ATP6V0A1 ATPase, H+ transporting, lysosomal V0 subunit a1, Equus caballus

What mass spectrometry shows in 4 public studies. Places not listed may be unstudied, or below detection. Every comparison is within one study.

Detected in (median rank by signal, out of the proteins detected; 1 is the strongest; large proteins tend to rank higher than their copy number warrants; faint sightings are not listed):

endometrium | no. 660 of 2000 (1 study)
myofibroblasts | no. 1100 of 3200 (1 study)
deep digital flexor tendon | no. 2000 of 3900 (1 study)
right atrium | no. 2200 of 4800 (1 study)
superficial digital flexor tendon | no. 2300 of 4600 (1 study)
common digital extensor tendon | no. 2100 of 3800 (1 study)
left ventricle | no. 2500 of 4500 (1 study)
right ventricle | no. 2500 of 4600 (1 study)
left atrium | no. 2900 of 4500 (1 study)